Saccharomyces cerevisiae Calcium permeable stress-gated cation channel 1 (CSC1) [Q06538]

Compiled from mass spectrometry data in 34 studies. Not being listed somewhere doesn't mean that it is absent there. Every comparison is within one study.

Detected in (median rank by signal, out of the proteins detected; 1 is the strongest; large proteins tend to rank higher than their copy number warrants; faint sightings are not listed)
- cultured cells; #2100 of 3900 (22 studies, middle half 1800 to 2500)

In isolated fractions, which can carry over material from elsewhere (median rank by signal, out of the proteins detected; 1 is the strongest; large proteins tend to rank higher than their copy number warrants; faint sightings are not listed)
- cultured cells, vacuolar membrane; #100 of 2600 (1 study)
- cultured cells, vacuoles; #240 of 2000 (1 study)
- cultured cells, ER membranes, Elo3 immunoisolation; #590 of 2100 (1 study)
- cultured cells, ER membranes, Rtn1 immunoisolation; #620 of 2300 (1 study)
- cultured cells, carbonate-washed membranes; #790 of 2900 (1 study)

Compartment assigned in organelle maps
- vacuole; yeast cells

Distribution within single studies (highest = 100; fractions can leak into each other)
- fractions of cultured cells: carbonate-washed membranes 100, ER membranes, Rtn1 immunoisolation 86, crude membranes 48, whole 17
- fractions of cultured cells: 6,000 g pellet 100, 12,000 g pellet 64, 3,000 g pellet 52, 1,000 g pellet 36, down to 78,000 g pellet 2

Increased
- tunicamycin (4 h) vs untreated [wild-type Saccharomyces cerevisiae cells grown in SCD medium]: 2.7x (n=4)
- tunicamycin (4 h) vs untreated, in rpn4 deletion cells [wild-type Saccharomyces cerevisiae cells grown in SCD medium]: 2.2x (n=4)
- 10 h vs 0 h in sporulation medium [diploid SK1 budding yeast cells]: 2.5x (n=3)
- 8 mM DTT (2 h) vs untreated [whole-cell homogenate of Saccharomyces cerevisiae (strain SSY122) cells grown in SCD medium]: 1.7x (n=3)
- 2 ug/ml tunicamycin (3 h) vs untreated [whole-cell homogenate of Saccharomyces cerevisiae (strain SSY122) cells grown in SCD medium]: 2.2x (n=3)
- prior heat shock vs no heat shock, 1 h glucose starvation with antimycin A [haploid Saccharomyces cerevisiae cells grown in SCD medium]: 1.6x (n=4)

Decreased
- Zeocin vs untreated, in wild-type cells [chromatin fraction of alpha-factor G1-arrested Saccharomyces cerevisiae cells]: 1.3x (n=3)
- desiccated and rehydrated soluble fraction vs total lysate [clarified lysate of Saccharomyces cerevisiae BY4742 cells from log-phase culture]: 5.2x (n=3)
- oleate vs glucose as carbon source [whole cells of Saccharomyces cerevisiae strain BY4741]: 1.5x (n=4)

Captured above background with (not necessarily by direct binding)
- Hsp78-GFP pull-down vs control pull-down, both in rho0 cells [anti-GFP pull-downs from Saccharomyces cerevisiae rho0 cells lacking mitochondrial DNA grown in galactose medium]: quantified only in rho0 Hsp78-GFP (n=4)
- DestniID-Odc1 proximity labeling vs empty-vector control [streptavidin pull-downs of desthiobiotin-labeled proteins from Saccharomyces cerevisiae cells]: 2.1x (n=3)

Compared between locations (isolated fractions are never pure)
- Elo3-isolated ER membranes vs whole cell lysate [Saccharomyces cerevisiae cells expressing Elo3 bait grown in SCD complete medium]: 8.6x higher (n=3)
- Rtn1-isolated ER membranes vs whole cell lysate [Saccharomyces cerevisiae cells expressing Rtn1 bait grown in SCD complete medium]: 7.9x higher (n=3)